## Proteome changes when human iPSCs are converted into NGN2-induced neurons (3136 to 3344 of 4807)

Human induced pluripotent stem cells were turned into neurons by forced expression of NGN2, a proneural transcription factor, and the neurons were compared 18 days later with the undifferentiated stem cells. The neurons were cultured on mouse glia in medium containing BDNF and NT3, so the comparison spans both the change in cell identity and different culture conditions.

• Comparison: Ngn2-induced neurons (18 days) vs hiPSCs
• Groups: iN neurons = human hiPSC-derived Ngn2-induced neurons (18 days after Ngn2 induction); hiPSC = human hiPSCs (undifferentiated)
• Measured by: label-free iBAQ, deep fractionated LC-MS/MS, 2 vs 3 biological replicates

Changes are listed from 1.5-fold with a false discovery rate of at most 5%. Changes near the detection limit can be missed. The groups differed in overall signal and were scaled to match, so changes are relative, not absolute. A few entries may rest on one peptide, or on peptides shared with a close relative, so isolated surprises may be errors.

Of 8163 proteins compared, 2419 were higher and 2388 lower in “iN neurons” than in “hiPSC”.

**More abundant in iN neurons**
symbol,accession,protein_name,fold,same_direction_in
GSK3B,P49841,Glycogen synthase kinase-3 beta,3.4-fold,2/2
VPS11,Q9H270,Vacuolar protein sorting-associated protein 11 homolog,3.4-fold,2/2
ACSS1,Q9NUB1,"Acetyl-coenzyme A synthetase 2-like, mitochondrial",3.4-fold,2/2
EPB41,P11171,Protein 4.1,3.4-fold,2/2
DCTN4,Q9UJW0,Dynactin subunit 4,3.4-fold,2/2
CDKL5,O76039,Cyclin-dependent kinase-like 5,3.4-fold,2/2
SEPTIN11,Q9NVA2,Septin-11,3.4-fold,2/2
MAU2,Q9Y6X3,MAU2 chromatid cohesion factor homolog,3.4-fold,2/2
ATP6V1D,Q9Y5K8,V-type proton ATPase subunit D,3.4-fold,2/2
TMEM30A,Q9NV96,Cell cycle control protein 50A,3.4-fold,2/2
SEL1L,Q9UBV2,Protein sel-1 homolog 1,3.3-fold,2/2
ANK3,Q12955,Ankyrin-3,3.3-fold,2/2
TMEM115,Q12893,Transmembrane protein 115,3.3-fold,2/2
DNER,Q8NFT8,Delta and Notch-like epidermal growth factor-related receptor,3.3-fold,2/2
GNB2,P62879,Guanine nucleotide-binding protein G(I)/G(S)/G(T) subunit beta-2,3.3-fold,2/2
FAM167A,Q96KS9,Protein FAM167A,3.3-fold,2/2
AKR7A2,O43488,Aflatoxin B1 aldehyde reductase member 2,3.3-fold,2/2
SCAMP1,O15126,Secretory carrier-associated membrane protein 1,3.3-fold,2/2
LZTS3,O60299,Leucine zipper putative tumor suppressor 3,3.3-fold,2/2
CCDC50,Q8IVM0,Coiled-coil domain-containing protein 50,3.3-fold,2/2
FGD4,Q96M96,"FYVE, RhoGEF and PH domain-containing protein 4",3.3-fold,2/2
ARMC5,Q96C12,Armadillo repeat-containing protein 5,3.3-fold,2/2
EXOC1,Q9NV70,Exocyst complex component 1,3.3-fold,2/2
ARPC2,O15144,Actin-related protein 2/3 complex subunit 2,3.3-fold,2/2
SLC2A13,Q96QE2,Proton myo-inositol cotransporter,3.3-fold,2/2
FBXL16,Q8N461,F-box/LRR-repeat protein 16,3.3-fold,2/2
COTL1,Q14019,Coactosin-like protein,3.3-fold,2/2
DGCR2,P98153,Integral membrane protein DGCR2/IDD,3.3-fold,2/2
MT-ND5,P03915,NADH-ubiquinone oxidoreductase chain 5,3.3-fold,2/2
RAB10,P61026,Ras-related protein Rab-10,3.3-fold,2/2
ADD2,P35612,Beta-adducin,3.3-fold,2/2
FUT8,Q9BYC5,"Alpha-(1,6)-fucosyltransferase",3.3-fold,2/2
CDK16,Q00536,Cyclin-dependent kinase 16,3.3-fold,2/2
SLC16A2,P36021,Monocarboxylate transporter 8,3.3-fold,2/2
GRK6,P43250,G protein-coupled receptor kinase 6,3.3-fold,2/2
ALDH2,P05091,"Aldehyde dehydrogenase, mitochondrial",3.3-fold,2/2
POFUT1,Q9H488,GDP-fucose protein O-fucosyltransferase 1,3.3-fold,2/2
BICRA,Q9NZM4,BRD4-interacting chromatin-remodeling complex-associated protein,3.3-fold,2/2
FGD1,P98174,"FYVE, RhoGEF and PH domain-containing protein 1",3.3-fold,2/2
PPP1R21,Q6ZMI0,Protein phosphatase 1 regulatory subunit 21,3.3-fold,2/2
PNMA1,Q8ND90,Paraneoplastic antigen Ma1,3.3-fold,2/2
ANO6,Q4KMQ2,Anoctamin-6,3.3-fold,2/2
SEPTIN7,Q16181,Septin-7,3.3-fold,2/2
AP5S1,Q9NUS5,AP-5 complex subunit sigma-1,3.3-fold,2/2
USP40,Q9NVE5,Ubiquitin carboxyl-terminal hydrolase 40,3.3-fold,2/2
AGTPBP1,Q9UPW5,Cytosolic carboxypeptidase 1,3.3-fold,2/2
PITPNA,Q00169,Phosphatidylinositol transfer protein alpha isoform,3.3-fold,2/2
CAPN7,Q9Y6W3,Calpain-7,3.3-fold,2/2
SLC25A26,Q70HW3,Mitochondrial S-adenosylmethionine carrier protein,3.3-fold,2/2
SUCLG1,P53597,"Succinate--CoA ligase [ADP/GDP-forming] subunit alpha, mitochondrial",3.2-fold,2/2
CEP41,Q9BYV8,Centrosomal protein of 41 kDa,3.2-fold,2/2
PATJ,Q8NI35,InaD-like protein,3.2-fold,2/2
GNB4,Q9HAV0,Guanine nucleotide-binding protein subunit beta-4,3.2-fold,2/2
ARL3,P36405,ADP-ribosylation factor-like protein 3,3.2-fold,2/2
PSEN1,P49768,Presenilin-1,3.2-fold,2/2
BORCS5,Q969J3,BLOC-1-related complex subunit 5,3.2-fold,2/2
PREPL,Q4J6C6,Prolyl endopeptidase-like,3.2-fold,2/2
CEP170B,Q9Y4F5,Centrosomal protein of 170 kDa protein B,3.2-fold,2/2
PACC1,Q9H813,Proton-activated chloride channel,3.2-fold,2/2
PCIF1,Q9H4Z3,mRNA (2'-O-methyladenosine-N(6)-)-methyltransferase,3.2-fold,2/2
MSI2,Q96DH6,RNA-binding protein Musashi homolog 2,3.2-fold,2/2
DCTN6,O00399,Dynactin subunit 6,3.2-fold,2/2
NME3,Q13232,Nucleoside diphosphate kinase 3,3.2-fold,2/2
ERGIC3,Q9Y282,Endoplasmic reticulum-Golgi intermediate compartment protein 3,3.2-fold,2/2
CPE,P16870,Carboxypeptidase E,3.2-fold,2/2
CHM,P24386,Rab proteins geranylgeranyltransferase component A 1,3.2-fold,2/2
RCAN3,Q9UKA8,Calcipressin-3,3.2-fold,2/2
ARHGAP22,Q7Z5H3,Rho GTPase-activating protein 22,3.2-fold,2/2
IRGQ,Q8WZA9,Immunity-related GTPase family Q protein,3.2-fold,2/2
LATS1,O95835,Serine/threonine-protein kinase LATS1,3.2-fold,2/2
CRTC1,Q6UUV9,CREB-regulated transcription coactivator 1,3.2-fold,2/2
DIS3L,Q8TF46,DIS3-like exonuclease 1,3.2-fold,2/2
TBCK,Q8TEA7,TBC domain-containing protein kinase-like protein,3.2-fold,2/2
NADK2,Q4G0N4,"NAD kinase 2, mitochondrial",3.2-fold,2/2
AGRN,O00468,Agrin,3.2-fold,2/2
TSEN34,Q9BSV6,tRNA-splicing endonuclease subunit Sen34,3.2-fold,2/2
NKAP,Q8N5F7,NF-kappa-B-activating protein,3.2-fold,2/2
RB1CC1,Q8TDY2,RB1-inducible coiled-coil protein 1,3.2-fold,2/2
CYFIP2,Q96F07,Cytoplasmic FMR1-interacting protein 2,3.2-fold,2/2
ATP11B,Q9Y2G3,Phospholipid-transporting ATPase IF,3.2-fold,2/2
GPATCH8,Q9UKJ3,G patch domain-containing protein 8,3.2-fold,2/2
PHF20L1,A8MW92,PHD finger protein 20-like protein 1,3.2-fold,2/2
MOSPD2,Q8NHP6,Motile sperm domain-containing protein 2,3.2-fold,2/2
SNRK,Q9NRH2,SNF-related serine/threonine-protein kinase,3.2-fold,2/2
VPS52,Q8N1B4,Vacuolar protein sorting-associated protein 52 homolog,3.2-fold,2/2
TBCEL,Q5QJ74,Tubulin-specific chaperone cofactor E-like protein,3.2-fold,2/2
FRK,P42685,Tyrosine-protein kinase FRK,3.2-fold,2/2
SACS,Q9NZJ4,Sacsin,3.2-fold,2/2
TANK,Q92844,TRAF family member-associated NF-kappa-B activator,3.2-fold,2/2
ELAPOR2,A8MWY0,Endosome/lysosome-associated apoptosis and autophagy regulator family member 2,3.2-fold,2/2
REEP5,Q00765,Receptor expression-enhancing protein 5,3.2-fold,2/2
FYTTD1,Q96QD9,UAP56-interacting factor,3.1-fold,2/2
LPIN2,Q92539,Phosphatidate phosphatase LPIN2,3.1-fold,2/2
PIGO,Q8TEQ8,"GPI ethanolamine phosphate transferase 3, catalytic subunit",3.1-fold,2/2
SRC,P12931,Proto-oncogene tyrosine-protein kinase Src,3.1-fold,2/2
SDCBP,O00560,Syntenin-1,3.1-fold,2/2
CLASP1,Q7Z460,CLIP-associating protein 1,3.1-fold,2/2
SLC22A15,Q8IZD6,Solute carrier family 22 member 15,3.1-fold,2/2
TLN2,Q9Y4G6,Talin-2,3.1-fold,2/2
ITGA1,P56199,Integrin alpha-1,3.1-fold,2/2
SLIT1,O75093,Slit homolog 1 protein,3.1-fold,2/2
SERPINB1,P30740,Leukocyte elastase inhibitor,3.1-fold,2/2
MACROH2A1,O75367,Core histone macro-H2A.1,3.1-fold,2/2
ACAA1,P09110,"3-ketoacyl-CoA thiolase, peroxisomal",3.1-fold,2/2

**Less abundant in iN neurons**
gene_name,accession,description,fold,same_direction_in
DSN1,Q9H410,Kinetochore-associated protein DSN1 homolog,2.6-fold,2/2
CUEDC2,Q9H467,CUE domain-containing protein 2,2.6-fold,2/2
SLC19A1,P41440,Reduced folate transporter,2.6-fold,2/2
SLC4A1AP,Q9BWU0,Kanadaptin,2.6-fold,2/2
FZD7,O75084,Frizzled-7,2.6-fold,2/2
GRPEL1,Q9HAV7,"GrpE protein homolog 1, mitochondrial",2.6-fold,2/2
MRPL58,Q14197,Large ribosomal subunit protein mL62,2.6-fold,2/2
TRIM27,P14373,Zinc finger protein RFP,2.6-fold,2/2
KYAT3,Q6YP21,Kynurenine--oxoglutarate transaminase 3,2.6-fold,2/2
XIAP,P98170,E3 ubiquitin-protein ligase XIAP,2.6-fold,2/2
FSAF1,Q8NDD1,40S small subunit processome assembly factor 1,2.6-fold,2/2
NDC1,Q9BTX1,Nucleoporin NDC1,2.6-fold,2/2
ZMAT4,Q9H898,Zinc finger matrin-type protein 4,2.6-fold,2/2
MAP3K4,Q9Y6R4,Mitogen-activated protein kinase kinase kinase 4,2.6-fold,2/2
HGH1,Q9BTY7,Protein HGH1 homolog,2.5-fold,2/2
API5,Q9BZZ5,Apoptosis inhibitor 5,2.5-fold,2/2
SMPD4,Q9NXE4,Sphingomyelin phosphodiesterase 4,2.5-fold,2/2
TCF12,Q99081,Transcription factor 12,2.5-fold,2/2
CSTF2,P33240,Cleavage stimulation factor subunit 2,2.5-fold,2/2
RPS15A,P62244,Small ribosomal subunit protein uS8,2.5-fold,2/2
TRMT1,Q9NXH9,tRNA (guanine(26)-N(2))-dimethyltransferase,2.5-fold,2/2
PLEKHO2,Q8TD55,Pleckstrin homology domain-containing family O member 2,2.5-fold,2/2
UBE2Q2,Q8WVN8,Ubiquitin-conjugating enzyme E2 Q2,2.5-fold,2/2
PCTP,Q9UKL6,Phosphatidylcholine transfer protein,2.5-fold,2/2
POLR3F,Q9H1D9,DNA-directed RNA polymerase III subunit RPC6,2.5-fold,2/2
GPN3,Q9UHW5,GPN-loop GTPase 3,2.5-fold,2/2
ELOVL5,Q9NYP7,Very long chain fatty acid elongase 5,2.5-fold,2/2
POLR2B,P30876,DNA-directed RNA polymerase II subunit RPB2,2.5-fold,2/2
TARS1,P26639,"Threonine--tRNA ligase 1, cytoplasmic",2.5-fold,2/2
PDIA3,P30101,Protein disulfide-isomerase A3,2.5-fold,2/2
EEF2,P13639,Elongation factor 2,2.5-fold,2/2
DGCR8,Q8WYQ5,Microprocessor complex subunit DGCR8,2.5-fold,2/2
LSM3,P62310,U6 snRNA-associated Sm-like protein LSm3,2.5-fold,2/2
CDC73,Q6P1J9,Parafibromin,2.5-fold,2/2
SMARCB1,Q12824,SWI/SNF-related matrix-associated actin-dependent regulator of chromatin subfamily B member 1,2.5-fold,2/2
RPS7,P62081,Small ribosomal subunit protein eS7,2.5-fold,2/2
PDCD2L,Q9BRP1,Programmed cell death protein 2-like,2.5-fold,2/2
PRDX6,P30041,Peroxiredoxin-6,2.5-fold,2/2
NOP9,Q86U38,Nucleolar protein 9,2.5-fold,2/2
UHRF1,Q96T88,E3 ubiquitin-protein ligase UHRF1,2.5-fold,2/2
IFNGR1,P15260,Interferon gamma receptor 1,2.5-fold,2/2
EIF3CL,B5ME19,Eukaryotic translation initiation factor 3 subunit C-like protein,2.5-fold,2/2
DIPK2A,Q8NDZ4,Divergent protein kinase domain 2A,2.5-fold,2/2
MED13L,Q71F56,Mediator of RNA polymerase II transcription subunit 13-like,2.5-fold,2/2
RPA1,P27694,Replication protein A 70 kDa DNA-binding subunit,2.5-fold,2/2
THOC1,Q96FV9,THO complex subunit 1,2.5-fold,2/2
GRSF1,Q12849,G-rich sequence factor 1,2.5-fold,2/2
LARS1,Q9P2J5,"Leucine--tRNA ligase, cytoplasmic",2.5-fold,2/2
UBE2K,P61086,Ubiquitin-conjugating enzyme E2 K,2.5-fold,2/2
WDR5,P61964,WD repeat-containing protein 5,2.5-fold,2/2
ZHX2,Q9Y6X8,Zinc fingers and homeoboxes protein 2,2.5-fold,2/2
TXLNA,P40222,Alpha-taxilin,2.5-fold,2/2
POLR2I,P36954,DNA-directed RNA polymerase II subunit RPB9,2.5-fold,2/2
PABPC4,Q13310,Polyadenylate-binding protein 4,2.5-fold,2/2
CDKAL1,Q5VV42,Threonylcarbamoyladenosine tRNA methylthiotransferase,2.5-fold,2/2
CMSS1,Q9BQ75,Protein CMSS1,2.5-fold,2/2
FBN3,Q75N90,Fibrillin-3,2.5-fold,2/2
RWDD1,Q9H446,RWD domain-containing protein 1,2.5-fold,2/2
ERP29,P30040,Endoplasmic reticulum resident protein 29,2.5-fold,2/2
LAMA5,O15230,Laminin subunit alpha-5,2.5-fold,2/2
EXOSC4,Q9NPD3,Exosome complex component RRP41,2.5-fold,2/2
PPIF,P30405,"Peptidyl-prolyl cis-trans isomerase F, mitochondrial",2.5-fold,2/2
BPTF,Q12830,Nucleosome-remodeling factor subunit BPTF,2.5-fold,2/2
KBTBD7,Q8WVZ9,Kelch repeat and BTB domain-containing protein 7,2.5-fold,2/2
UAP1,Q16222,UDP-N-acetylhexosamine pyrophosphorylase,2.5-fold,2/2
NAA20,P61599,N-alpha-acetyltransferase 20,2.5-fold,2/2
SUZ12,Q15022,Polycomb protein SUZ12,2.5-fold,2/2
THUMPD1,Q9NXG2,THUMP domain-containing protein 1,2.5-fold,2/2
SURF4,O15260,Surfeit locus protein 4,2.5-fold,2/2
KAT14,Q9H8E8,Cysteine-rich protein 2-binding protein,2.5-fold,2/2
TP53BP2,Q13625,Apoptosis-stimulating of p53 protein 2,2.5-fold,2/2
TRO,Q12816,Trophinin,2.5-fold,2/2
ZNF687,Q8N1G0,Zinc finger protein 687,2.5-fold,2/2
RPL7L1,Q6DKI1,Ribosomal protein uL30-like,2.5-fold,2/2
SPATA7,Q9P0W8,Spermatogenesis-associated protein 7,2.5-fold,2/2
STRAP,Q9Y3F4,Serine-threonine kinase receptor-associated protein,2.5-fold,2/2
WDR24,Q96S15,GATOR2 complex protein WDR24,2.5-fold,2/2
UTRN,P46939,Utrophin,2.5-fold,2/2
ELP1,O95163,Elongator complex protein 1,2.5-fold,2/2
UGDH,O60701,UDP-glucose 6-dehydrogenase,2.5-fold,2/2
PHF3,Q92576,PHD finger protein 3,2.5-fold,2/2
ILF2,Q12905,Interleukin enhancer-binding factor 2,2.5-fold,2/2
TTI2,Q6NXR4,TELO2-interacting protein 2,2.5-fold,2/2
RANGAP1,P46060,Ran GTPase-activating protein 1,2.5-fold,2/2
ACTL6A,O96019,Actin-like protein 6A,2.5-fold,2/2
STK35,Q8TDR2,Serine/threonine-protein kinase 35,2.5-fold,2/2
NOM1,Q5C9Z4,Nucleolar MIF4G domain-containing protein 1,2.4-fold,2/2
FKBP8,Q14318,Peptidyl-prolyl cis-trans isomerase FKBP8,2.4-fold,2/2
MGAT1,P26572,"Alpha-1,3-mannosyl-glycoprotein 2-beta-N-acetylglucosaminyltransferase",2.4-fold,2/2
STARD7,Q9NQZ5,"StAR-related lipid transfer protein 7, mitochondrial",2.4-fold,2/2
AK4,P27144,"Adenylate kinase 4, mitochondrial",2.4-fold,2/2
OTUD6B,Q8N6M0,Deubiquitinase OTUD6B,2.4-fold,2/2
SAP18,O00422,Histone deacetylase complex subunit SAP18,2.4-fold,2/2
MALSU1,Q96EH3,Mitochondrial assembly of ribosomal large subunit protein 1,2.4-fold,2/2
CTU1,Q7Z7A3,Cytoplasmic tRNA 2-thiolation protein 1,2.4-fold,2/2
POLD1,P28340,DNA polymerase delta catalytic subunit,2.4-fold,2/2
ZNF90,Q03938,Zinc finger protein 90,2.4-fold,2/2
CASP9,P55211,Caspase-9,2.4-fold,2/2
TTI1,O43156,TELO2-interacting protein 1 homolog,2.4-fold,2/2
CTDP1,Q9Y5B0,RNA polymerase II subunit A C-terminal domain phosphatase,2.4-fold,2/2
RAD21,O60216,Double-strand-break repair protein rad21 homolog,2.4-fold,2/2
DDB1,Q16531,DNA damage-binding protein 1,2.4-fold,2/2
SMU1,Q2TAY7,WD40 repeat-containing protein SMU1,2.4-fold,2/2
RBM25,P49756,RNA-binding protein 25,2.4-fold,2/2
SND1,Q7KZF4,Staphylococcal nuclease domain-containing protein 1,2.4-fold,2/2